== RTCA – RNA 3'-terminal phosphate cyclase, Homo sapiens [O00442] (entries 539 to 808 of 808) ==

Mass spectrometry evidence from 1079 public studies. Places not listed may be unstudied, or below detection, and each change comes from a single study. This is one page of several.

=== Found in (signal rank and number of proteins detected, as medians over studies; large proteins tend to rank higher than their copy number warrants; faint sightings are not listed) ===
placental villi (Homo sapiens with Zika virus) — #2100 of 3200 (1 study)
mobilized peripheral blood CD34+ cells — #3400 of 8300 (1 study)
stratum corneum — #2200 of 3500 (1 study)
myocardium — #2000 of 2800 (1 study)
A549 cells — #3000 of 6500 (23 studies, middle half 2400 to 3400)
hepatocyte spheroids — #2100 of 3400 (2 studies, 1900 to 2400)
colon organoids — #2700 of 5400 (2 studies, 2300 to 3100)
EOL-1 cells — #2800 of 5900 (1 study)
UPMD2 cells — #2100 of 3200 (1 study)
differentiated neurons — #2100 of 3200 (1 study)
HEK293A cells — #2500 of 4400 (1 study)
exocrine pancreas parenchyma — #2900 of 5900 (1 study)
pancreatic tumor epithelium — #2100 of 3200 (1 study)
hematopoietic stem cells — #2200 of 3500 (1 study)
embryonic stem cells — #3200 of 7200 (5 studies, 3100 to 4500)
LUHMES cells — #2600 of 4700 (2 studies, 2400 to 2700)
osteosarcoma cells — #3200 of 7100 (1 study)
craniopharyngioma — #2300 of 3600 (1 study)
UPMM3 cells — #2100 of 3200 (1 study)
Caco-2 cells (Homo sapiens with Severe acute respiratory syndrome coronavirus 2) — #2700 of 5100 (4 studies, 2000 to 3500)
pericytes — #3100 of 6500 (1 study)
colon goblet cells — #3100 of 6800 (1 study)
P12-ICHIKAWA cells — #2200 of 3300 (1 study)
pluripotent stem cells — #2900 of 5600 (1 study)
AC16 cells — #3100 of 6500 (2 studies, 2800 to 3300)
CCRF-CEM cells — #2300 of 3600 (1 study)
pancreatic stroma — #2800 of 5300 (1 study)
synovial membrane — #3200 of 7000 (1 study)
BT-20 cells — #3000 of 6000 (2 studies, 2300 to 3600)
acute myeloid leukemia cells — #2500 of 4300 (1 study)
pleura — #2900 of 5500 (1 study)
colon mucosa — #2200 of 3300 (3 studies, 1900 to 2200)
embryoid bodies — #3300 of 7200 (1 study)
HFFF2 cells (Homo sapiens with Human betaherpesvirus 5) — #3200 of 6800 (1 study)
SUP-T1 cells — #2200 of 3100 (1 study)
NCI-H2030 cells — #2900 of 5600 (2 studies, 2400 to 3400)
neuroepithelial stem cells — #2200 of 3200 (1 study)
OE33 cells — #2900 of 5500 (1 study)
ABC-1 cells — #2300 of 3300 (1 study)
MCF-7 cells — #3200 of 6600 (17 studies, middle half 2500 to 4000)
temporal artery — #2500 of 4200 (1 study)
SK-N-BE(2) cells (Homo sapiens with Human alphaherpesvirus 3) — #2900 of 5600 (1 study)
HEK293T cells (Homo sapiens with Severe acute respiratory syndrome coronavirus 2) — #2900 of 5200 (1 study)
kidney organoids — #2600 of 4200 (1 study)
placental villi — #2200 of 3200 (1 study)
SQ20B cells — #2200 of 3200 (1 study)
ML-2 cells — #3000 of 5800 (1 study)
451Lu cells — #2500 of 4000 (1 study)
giant cell tumor of bone cells — #3300 of 7000 (1 study)
PL-21 cells — #3000 of 5700 (1 study)
aortic smooth muscle cells — #2900 of 5300 (1 study)
pelvis bone marrow — #3000 of 5500 (1 study)
K029A cells — #3200 of 6600 (1 study)
olfactory mucosa — #2300 of 3300 (1 study)
Huh7 xenograft tumor (Homo sapiens with Mus musculus) — #2700 of 4400 (1 study)
KG-1a cells — #3100 of 6000 (1 study)
urinary bladder — #2700 of 4600 (1 study)
MFM223 and MDA-MB-231 cells — #3400 of 6900 (1 study)
imBMEP-A cells — #2400 of 3500 (1 study)
SW48 cells — #2400 of 3400 (1 study)
Huh7 cells (Homo sapiens with Severe acute respiratory syndrome coronavirus 2) — #3100 of 5900 (2 studies, 2900 to 3400)
Calu-3 cells — #3500 of 7400 (2 studies, 2900 to 4100)
RCC4 cells — #3300 of 6300 (1 study)
kidney tubules — #2900 of 5000 (1 study)
transplanted colon organoids — #2800 of 4700 (1 study)
testis — #3100 of 5700 (1 study)
LGG275 astrocytoma cells — #3000 of 5300 (1 study)
Huh7 cells (Homo sapiens with SARS coronavirus) — #3300 of 6500 (1 study)
143B cells — #2800 of 4500 (1 study)
WM239A cells — #3500 of 7200 (1 study)
right atrial appendage — #2600 of 3900 (1 study)
HFF-1 cells (Homo sapiens with Human betaherpesvirus 5) — #3000 of 5100 (1 study)
AML cells — #3200 of 6000 (3 studies, 1900 to 4100)
pericytes (Homo sapiens with Human immunodeficiency virus 1 with Severe acute respiratory syndrome coronavirus 2) — #3400 of 6500 (1 study)
LX-2 cells — #3600 of 7300 (2 studies, 3200 to 3900)
A549-ACE2 cells (Homo sapiens with Severe acute respiratory syndrome coronavirus 2) — #3200 of 5700 (3 studies, 2900 to 3500)
KCNR cells — #3900 of 8700 (1 study)
SIG-M5 cells — #3200 of 5800 (1 study)
EBC-1 cells — #3600 of 7100 (1 study)
HBEC3-KT cells — #2900 of 4600 (1 study)
NCI-H1975 cells — #3200 of 5500 (2 studies, 1800 to 4500)
VL-17A cells — #3400 of 6100 (1 study)
pericytes (Homo sapiens with Severe acute respiratory syndrome coronavirus 2) — #3500 of 6500 (1 study)
HLE-B3 cells — #3000 of 4600 (1 study)
SNU-423 cells — #3500 of 6600 (1 study)
AC16 cells (Homo sapiens with Severe acute respiratory syndrome coronavirus 2) — #2900 of 4400 (1 study)
naive pluripotent stem cells — #2900 of 4300 (1 study)
Hep3B2.1-7 cells — #3600 of 6600 (1 study)
MUTZ-3 cells — #2800 of 4200 (1 study)
SK-N-SH cells (Homo sapiens with Severe acute respiratory syndrome coronavirus 2) — #3000 of 4600 (1 study)
bladder cancer cell lines — #3100 of 4900 (1 study)
A549-ACE2 cells (Homo sapiens with Severe acute respiratory syndrome-related coronavirus) — #3300 of 5700 (1 study)
CD34+ bone marrow cells — #2800 of 4100 (1 study)
T47D cells — #3400 of 5800 (2 studies, 2600 to 4300)
Huh7 cells (Homo sapiens with MERS coronavirus) — #3700 of 6900 (1 study)
HFFF2 cells — #3700 of 6700 (1 study)
ovarian clear cell carcinoma cells — #3600 of 6100 (1 study)
hESC-derived organoids — #3900 of 7200 (1 study)
A549-ACE2 cells — #3500 of 5700 (3 studies, 2800 to 3500)
tumor pericytes — #3500 of 5600 (1 study)
A549 cells (Homo sapiens with Influenza B virus) — #3500 of 5300 (1 study)
mesangial cells — #3900 of 6800 (1 study)
Burkitt lymphoma tumor — #3400 of 4900 (1 study)
induced hepatocytes — #3700 of 5900 (1 study)
OV231 cells — #4100 of 7200 (1 study)
GSC456 glioblastoma stem cells — #4100 of 7000 (1 study)
fibroblasts (Homo sapiens with Human betaherpesvirus 5) — #4100 of 6900 (1 study)
BLM cells — #4300 of 7700 (1 study)
Mast97 cells — #4600 of 8700 (1 study)
anterior lens capsule — #3700 of 5500 (1 study)
skin tumor — #4100 of 6500 (1 study)
MAST109 cells — #4700 of 8700 (1 study)
MCF7 and T47D cells — #4500 of 7400 (1 study)
TEX cells — #4500 of 6800 (1 study)
Flp-In T-REx 293 cells — #5300 of 8300 (1 study)

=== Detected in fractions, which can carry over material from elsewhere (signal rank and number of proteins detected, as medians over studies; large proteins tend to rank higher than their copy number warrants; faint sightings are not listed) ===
IMR-90 cells, insoluble fraction — #930 of 7300 (1 study)
frontal cortex, sarkosyl-insoluble fraction — #540 of 2100 (1 study)
HEK293F cells, sucrose cushion pellet — #560 of 2000 (1 study)
angular gyrus, sarkosyl-insoluble fraction — #1100 of 7500 (1 study)
spinal cord, synaptoneurosomes — #1000 of 5500 (1 study)
HEK293F cells, cytoplasm — #1100 of 5700 (1 study)
angular gyrus, Sarkosyl-soluble fraction — #1000 of 4000 (1 study)
engineered vascular tissue, ECM-enriched extract (guanidine) — #1400 of 7800 (1 study)
BLaER1 cells, chromatin — #1100 of 4800 (1 study)
Huh7 cells, cytoplasm — #1300 of 5700 (1 study)
fibroblasts, cytosol — #1300 of 6100 (1 study)
retina, lysis buffer extract — #1100 of 4400 (1 study)
fibroblasts, cytosol (Homo sapiens with Murine respirovirus) — #1300 of 5900 (1 study)
engineered vascular tissue, soluble extract — #1700 of 8100 (1 study)
foreskin fibroblasts, cytoplasm — #1500 of 5900 (1 study)
iPSC-derived cardiac fibroblast matrix, decellularized extracellular matrix — #1600 of 5700 (1 study)
cerebral cortex, microvessels — #1700 of 6100 (1 study)

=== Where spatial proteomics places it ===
cytosol (UniProt gives nucleus and nucleoplasm) — NCI-H2009 cells, SGBS adipocytes, SGBS preadipocytes, THP-1 cells, iPSC-CMs
nucleus — U2OS cells, Flp-In 293 cells, CFBE41o- cells

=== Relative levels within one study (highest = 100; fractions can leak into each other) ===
SK-BR-3 cells 100, BT-549 cells 83, HCC1937 cells 80, HCC1954 cells 78, down to HCC1187 cells 45
HCC38 cells 100, HCC1419 cells 86, SUM149PT cells 86, MDA-MB-157 cells 79, down to T47D cells 37
foreskin fibroblasts 100, induced pluripotent stem cells 54, embryoid bodies 50
THP-1 cells 100, UT-7 cells 82, HEL92.1.7 cells 68, SET-2 cells 59, down to SIG-M5 cells 28
TALL-104 cells 100, ALL-PO cells 73, MN-60 cells 63, CCRF-SB cells 59, down to REH cells 37
COR-L24 cells 100, TT cells 54, SU.86.86 cells 51, KYSE-270 cells 42
iPSC-derived endothelial cells 100, HUVEC 69, induced pluripotent stem cells 22
SNU-182 cells 100, HuH-1 cells 95, SNU-387 cells 88, HLE cells 83, down to PH5CH hepatocytes 36
A431 cells 100, K562 cells 53, SK-MEL-2 cells 44, LPS141 cells 43, down to SK-MEL-147 cells 15
Panc 10.05 cells 100, AsPC-1 cells 74, HPAC cells 55, MIA PaCa-2 cells 28, down to SW1990 cells 22
RKO cells 100, GAMG cells 80, LNCaP cells 65, HepG2 cells 56, down to MCF7 cells 7
SNU-182 cells 100, HuH-1 cells 96, SNU-387 cells 87, HLE cells 83, down to PH5CM-LTb1 cells 35
GIN28 cells 100, GIN8 cells 53, GIN31 cells 45, astrocytes 38
KURAMOCHI cells 100, ES-2 cells 95, JHOC-5 cells 91, OVSAHO cells 73, down to IGROV1 cells 29
MOLM-16 cells 100, K562 cells 79, NOMO-1 cells 40

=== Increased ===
PeS-9 (4 µM, 48 h) vs DMSO vehicle, in human 22Rv1 prostate cancer cells: 1.9× (n=3)
actinomycin D + nutlin-3a vs untreated, in human A549 lung carcinoma cells (lysate): 5.9× (n=3)
triple-negative breast tumor vs matched adjacent non-tumor tissue, in surgically resected breast tissue from patients with triple-negative breast cancer: 1.6× (n=9)
SARS-CoV-2 infection (24 h) vs mock, in human Calu-3 cells: 1.5× (n=3)
cortical organoids (IDMA medium) vs undifferentiated iPSCs, in 10-week cortical organoids differentiated from human induced pluripotent stem cells vs human induced pluripotent stem cells (UCLiOO017-A-1 line): 2.2× (n=3)
cortical organoids (BrainPhys medium) vs undifferentiated iPSCs, in 10-week cortical organoids differentiated from human induced pluripotent stem cells vs human induced pluripotent stem cells (UCLiOO017-A-1 line): 4.2× (n=3)
DRESS vs healthy skin, in pan-cytokeratin-positive keratinocytes laser-microdissected from FFPE skin biopsies of people: 1.6× (n=5)
USP18 knockout vs wild type, both treated with IFN, in human HAP1 cells: 1.5× (n=3)
IFNα2a vs untreated, in USP18 knockout, in human HAP1 cells: 1.6× (n=3)
CSC-enriched spheroids in serum-free 3D culture vs adherent parental cells in serum-containing medium, in human HCT116 colorectal cancer cells: 1.6× (n=3)
ATP5MG-tFT expression vs no fusion protein, in human HEK293 Flp-In T-REx cells: 1.6× (n=4)
ATP5MG-tFT vs ILE-Deg-tFT expression, in human HEK293 Flp-In T-REx cells: 1.6× (n=4)
doxycycline-induced SPG7 E409Q vs uninduced (DMSO), in human HEK cells with inducible His-tagged SPG7: 1.5× (n=5)
MG132 vs DMSO in cysteine-free medium, in human HEK293T cells: 1.7× (n=4)
14 days on 2D polystyrene vs day 0, in CD34-positive hematopoietic stem cells from mobilized peripheral blood of healthy donors, expanded in vitro: 1.6× (n=4)
day 12 of hepatogenic differentiation vs day 0 undifferentiated, in human induced pluripotent stem cells undergoing hepatogenic differentiation: 2.2× (n=4)
day 12 of HC3X differentiation vs day 0 undifferentiated, in human induced pluripotent stem cells undergoing hepatogenic differentiation: 2.9× (n=4)
day 20 of HC3X differentiation vs day 0 undifferentiated, in human induced pluripotent stem cells undergoing hepatogenic differentiation: 3× (n=4)
HNF4A DNA-binding domain deletion vs wild type, at day 9, in hepatic progenitor cells (day 9 of differentiation) derived from human embryonic stem cells: 1.6× (n=4)
HNF4A DNA-binding domain deletion vs wild type, at day 16, in immature hepatocytes (day 16 of differentiation) derived from human embryonic stem cells: 2.1× (n=4)
miR-940 overexpression vs control pre-miR transfection, in human HT-1080 fibrosarcoma cells: 1.7× (n=4)
ionizing radiation-induced senescence vs proliferating cells, in human hTERT RPE-1 retinal pigment epithelial cells: 1.8× (n=4)
Inflachromene (5 days) vs untreated, in proliferative early-passage human IMR90 lung fibroblasts: 1.5× (n=3)
induced hepatocytes vs iPSCs, both control, in induced hepatocytes differentiated from human iPSCs in culture vs human induced pluripotent stem cells: 1.9× (n=5)
Ngn2-induced neurons (18 days) vs hiPSCs, in human hiPSC-derived Ngn2-induced neurons vs human hiPSCs: 3.7× (n=2)
day 4 vs day 0 of neuronal differentiation, in H9 human embryonic stem cells differentiating into induced neurons by NGN2 induction: 1.3× (n=2)
day 8 vs day 0 of neuronal differentiation, in H9 human embryonic stem cells differentiating into induced neurons by NGN2 induction: 2× (n=2)
day 10 vs day 0 of neuronal differentiation, in H9 human embryonic stem cells differentiating into induced neurons by NGN2 induction: 2.3× (n=2)
day 12 vs day 0 of neuronal differentiation, in H9 human embryonic stem cells differentiating into induced neurons by NGN2 induction: 2.2× (n=2)
9 days of differentiation vs undifferentiated iPSCs, in human iPSC-derived NGN2-induced glial-free excitatory neurons (igNeurons) differentiated from iPSCs: 2.1× (n=3)
day 40 neurons vs undifferentiated iPSCs, in human iPSC-derived NGN2-induced glial-free excitatory neurons (igNeurons) differentiated from iPSCs: 2.2× (n=3)
day 7 of neuronal induction vs undifferentiated iPSCs, in human iPSC-derived cells carrying doxycycline-inducible NGN2, cultured feeder-free: 2.9× (n=3)
day 14 of neuronal induction vs undifferentiated iPSCs, in human iPSC-derived cells carrying doxycycline-inducible NGN2, cultured feeder-free: 2.3× (n=3)
iPSC-derived endothelial cells (day 21) vs undifferentiated iPSCs, in human iPSC-derived endothelial cells vs human induced pluripotent stem cells: 4.7× (n=3)
day 17 of differentiation vs day 0, in human induced pluripotent stem cells differentiated into keratinocytes in culture: 1.7× (n=5)
day 7 of neuronal differentiation vs undifferentiated iPSCs, in human KOLF2.1J iPSCs differentiated into neurons in culture: 1.5× (n=5)
day 10 of neuronal differentiation vs undifferentiated iPSCs, in human KOLF2.1J iPSCs differentiated into neurons in culture: 2.1× (n=5)
day 14 of neuronal differentiation vs undifferentiated iPSCs, in human KOLF2.1J iPSCs differentiated into neurons in culture: 2.1× (n=5)
day 21 of neuronal differentiation vs undifferentiated iPSCs, in human KOLF2.1J iPSCs differentiated into neurons in culture: 2× (n=5)
day 28 of neuronal differentiation vs undifferentiated iPSCs, in human KOLF2.1J iPSCs differentiated into neurons in culture: 1.9× (n=5)
day 4 of differentiation vs day 0 iPSCs, in human Ff-I01 iPSCs differentiated into hepatocyte-like cells in 2D culture: 1.6× (n=2)
apical-out suspension culture vs Matrigel culture, both in differentiation medium for 6 days, in human jejunal enteroids derived from adult stem cells: 1.8× (n=4)
chronic BRAF-inhibitor resistant vs parental, both DMSO-treated, in human K029A melanoma cells: 1.8× (n=3)
differentiation day 3 (72 h) vs proliferating myoblasts (day -1), in immortalized human KM155C25 skeletal muscle satellite cells: 1.5× (n=3)
differentiation day 4 (96 h) vs proliferating myoblasts (day -1), in immortalized human KM155C25 skeletal muscle satellite cells: 1.6× (n=3)
LNCaP prostate cancer cells vs benign RWPE-1 cells, both in MEM, in human LNCaP prostate cancer cells vs human RWPE-1 benign prostate epithelial cells: 2× (n=3)
10 nM R1881 vs ethanol vehicle, in human LNCaP cells grown in charcoal-stripped serum medium: 1.7× (n=3)
day 15 of differentiation vs day 0, wild type, in human LUHMES cells differentiated towards neurons in culture: 2.8× (n=3)
TGF-β1 (10 days) vs untreated, in human MCF10A cells: 1.4× (n=2)
palbociclib (7 days) vs DMSO, in serum-containing medium, in human MDA-MB-231 breast cancer cells: 1.4× (n=2)
palbociclib (7 days) vs DMSO, serum-free medium for the last 24 h, in human MDA-MB-231 breast cancer cells: 1.5× (n=3)
palbociclib (7 days) vs DMSO, in serum-free culture medium of human MDA-MB-231 breast cancer cells: 1.4× (n=3)
PMA (96 h) vs untreated, in human MO3.13 oligodendroglial cell line: 1.5× (n=3)
PMA vs untreated, in human MO3.13 oligodendroglial cell line: 1.8× (n=3)
pancreatoblastoma vs normal, in formalin-fixed paraffin-embedded pancreas tissue from people: 1.6× (n=9)
5 uM brequinar (7 days) vs DMSO, in human PaTu-8902 pancreatic cancer cells: 1.6× (n=3)
PC3 prostate cancer cells vs benign RWPE-1 cells, both in MEM, in human PC3 prostate cancer cells vs human RWPE-1 benign prostate epithelial cells: 1.5× (n=3)
ZNF217 knockout vs wild type, in human RC-K8 lymphoma cell clones: 1.3× (n=4)
day 18 vs day 0 of neuronal induction, 3D culture, in human ReNcell neural stem cells differentiated into neurons: 1.4× (n=2)
differentiated vs undifferentiated, wild type, in human SH-SY5Y neuroblastoma cells: 2.2× (n=3)
FT671 vs DMSO, undifferentiated, in human SH-SY5Y neuroblastoma cells: 1.6× (n=3)
differentiation for 10 days vs undifferentiated, wild type, in human SH-SY5Y neuroblastoma cells: 1.6× (n=3)
periprosthetic joint infection vs non-infectious arthroplasty failure, in sonicate fluid from arthroplasty components removed at revision surgery from people: 2.5× (n=24)
PMA-differentiated M0 macrophages vs undifferentiated THP-1 monocytes, in PMA-differentiated human THP-1 macrophages vs human THP-1 cells: 1.6× (n=3)
prostratin vs untreated, in human U1 promonocytic cells latently infected with HIV-1: 1.4× (n=3)
DON plus prostratin vs untreated, in human U1 promonocytic cells latently infected with HIV-1: 1.3× (n=3)
H2O2 (60 min) vs untreated, in chromatin fraction of human U2OS cells: 3.1× (n=4)
reconditioning with whole blood vs decellularized, in tissue-engineered human veins: 2× (n=15)
TA shRNA knockdown vs wild type (10 days), in human WaGa Merkel cell carcinoma cells: 1.9× (n=3)

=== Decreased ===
EBV infection (2 days) vs uninfected, in primary B cells isolated from human peripheral blood and cultured: 1.7× (n=3)
EBV infection (4 days) vs uninfected, in primary B cells isolated from human peripheral blood and cultured: 2.9× (n=3)
EBV infection (7 days) vs uninfected, in primary B cells isolated from human peripheral blood and cultured: 2.8× (n=3)
EBV infection (14 days) vs uninfected, in primary B cells isolated from human peripheral blood and cultured: 2.4× (n=3)
EBV infection (28 days) vs uninfected, in primary B cells isolated from human peripheral blood and cultured: 2× (n=3)
3D culture vs 2D culture, in human C3A hepatocellular carcinoma cells: 1.7× (n=3)
cPDS vs untreated, in human HEK293T cells: 1.6× (n=5)
HCMV infection (72 h) vs mock, in wild-type cells, in human HFF-1 foreskin fibroblasts: 1.6× (n=4)
day 17 of differentiation vs day 0 iPSCs, in human Ff-I01 iPSCs differentiated into hepatocyte-like cells in 2D culture: 1.6× (n=2)
tamoxifen-resistant (TAMR) vs parental, both serum-starved and unstimulated, in human MCF7 breast cancer cells: 2.1× (n=3)
tamoxifen-resistant (TAMR) cells with 4-hydroxytamoxifen vs parental cells in normal medium, in human MCF7 breast cancer cells: 2.1× (n=3)
cisplatin-resistant vs cisplatin-sensitive, in human MDA-MB-231 triple-negative breast cancer cells: 1.7× (n=3)
FB23-2 (8 µM, 24 h) vs DMSO, in patient-derived SU-DIPGXIII diffuse midline glioma cells: quantified only in DMSO control (n=3)
TNF plus cycloheximide (24 h) vs before treatment, in culture supernatant of human THP-1 cells: 1.7× (n=4)

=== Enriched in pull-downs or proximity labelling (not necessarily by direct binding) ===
TCL1A antibody pull-down vs IgG isotype control, in immunoprecipitates from human chronic lymphocytic leukemia cells vs immunoprecipitates from human B-cell lysates: quantified only in CLL TCL1A IP (n=3)
NDUFAF5-HA pull-down vs mock, in anti-HA pull-downs from cultured human cells: quantified only in NDUFAF5-HA (n=5)
RAB5C-SAMM50 split-TurboID vs SAMM50 C-terminal half alone, both with Twinkle K319E expression, in streptavidin pull-downs of biotinylated proteins from human HEK293 cells expressing split-TurboID constructs: quantified only in RAB5C-SAMM50 split (n=4)
AMP-Rlig1 pull-down vs bead control, unstressed cells, in pull-downs with recombinant AMP-Rlig1 from lysates of human HEK293 Rlig1-knockout cells vs pull-downs with beads alone from lysates of human HEK293 Rlig1-knockout cells: 8.4× (n=3)
TwinStrep-AMPK alpha1 pull-down vs vector control pull-down, in Strep affinity pull-downs from human HEK293T cells: 4.1× (n=3)
ZBTB7A-GFP pull-down vs GFP alone, in anti-GFP chromatin pull-downs from human HEK293T cells with doxycycline-induced GFP-tagged protein: quantified only in ZBTB7A-GFP (n=2)
full-length HA-NS1 (PR8, S103/I106, G184) pull-down vs untransfected control, in anti-HA pull-downs from human HEK293T cells: 8.4× (n=4)
Flag-YTHDC1 pull-down vs empty vector pull-down, in anti-FLAG pull-downs from human HEK293T cells: 10× (n=3)
EV RNA-tagged pull-down vs control, 1 h co-incubation, in RNA-binding protein pull-downs from human Jurkat T cells co-incubated with EVs from RBE cells: 2.1× (n=3)
EV RNA-tagged pull-down vs control, 3 h co-incubation, in RNA-binding protein pull-downs from human Jurkat T cells co-incubated with EVs from RBE cells: 6.2× (n=3)
EV RNA-tagged pull-down vs control, 5 h co-incubation, in RNA-binding protein pull-downs from human Jurkat T cells co-incubated with EVs from RBE cells: 6× (n=3)
TMEM9B-AS1 RNA pull-down vs negative control RNA pull-down, in RNA pull-downs from differentiated primary human skeletal muscle myotubes: 24× (n=3)
mouse anti-ITM2B pull-down vs mouse IgG control, in anti-ITM2B immunoprecipitates from post-mortem human retina: 7.7× (n=3, technical repeats)
poly(I:C) vs poly(C), in nucleic acid affinity pull-downs from lysates of human THP-1 cells: quantified only in poly(I:C) (n=4)

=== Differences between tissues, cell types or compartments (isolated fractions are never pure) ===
density fraction 4 (endo-lysosomal-enriched EVs) vs fraction 1 (plasma membrane-enriched EVs), in extracellular vesicles isolated by density gradient from postmortem brain tissue of individuals with Alzheimer's disease: 2.1× higher (n=8)
nucleus vs cytosol, resting cells, in Homo sapiens CD4+ T cells: 4× lower (n=3)
membrane/organelle fraction vs cytosol, resting cells, in Homo sapiens CD4+ T cells: 3.3× lower (n=3)
cortical plate vs ventricular zone, in microdissected layers of human developing neocortex: 2.7× higher (n=4, technical repeats)
fibroblasts vs iPSCs, in Homo sapiens: 1.9× higher (n=3)
foreskin fibroblasts vs H9 embryonic stem cells, in Homo sapiens: 1.6× higher (n=3)
foreskin fibroblasts vs HS980 embryonic stem cells, in Homo sapiens: 1.6× higher (n=3)
nuclear vs cytoplasmic fraction, mock-infected, in Homo sapiens foreskin fibroblasts: 13× lower (n=3)
nuclear fraction vs cytoplasmic fraction, in Homo sapiens HEK293F cells: 2.2× lower (n=4)
hepatic stellate cells vs hepatocytes, in Homo sapiens: quantified only in Stellate cells (n=3)
HepG2 cells vs PH5CH hepatocytes, in Homo sapiens: 1.8× higher (n=3)
HLE cells vs PH5CH hepatocytes, in Homo sapiens: 2.3× higher (n=3)
Huh-7 Lunet hepatoma cells vs HEK293 cells, in Homo sapiens: 1.6× lower (n=4)
HUVECs vs iPSCs, in Homo sapiens: 3.1× higher (n=3)
hiPS cells vs HEK293 cells, both carrying inducible KRAB-dCas9, in Homo sapiens: 2.5× lower (n=3)
100,000 g pellet vs 10,000 g pellet, in extracellular vesicles from conditioned medium of human Jurkat cells: 2.6× lower (n=3)
KURAMOCHI vs NIHOVCAR3 cells, in Homo sapiens: 1.8× higher (n=6)
KURAMOCHI vs CAOV3 cells, in Homo sapiens: 2.8× higher (n=6)
MCF-7 vs HEK293 cells, in Homo sapiens: 2.7× lower (n=3)
hSYN1::dTomato+ neurons vs SOX2::EGFP+ progenitors at day 40, in Homo sapiens: 1.8× higher (n=3)
hSYN1::dTomato+ neurons vs SOX2::EGFP+ progenitors at day 60, in Homo sapiens: 1.6× higher (n=3)
hSYN1::dTomato+ neurons vs SOX2::EGFP+ progenitors at day 90, in Homo sapiens: 1.5× higher (n=3)
hSYN1::dTomato+ neurons vs SOX2::EGFP+ progenitors at day 120, in Homo sapiens: 1.5× higher (n=3)
SCC-25 cells vs HSC-6 cells, in Homo sapiens: 8× higher (n=3)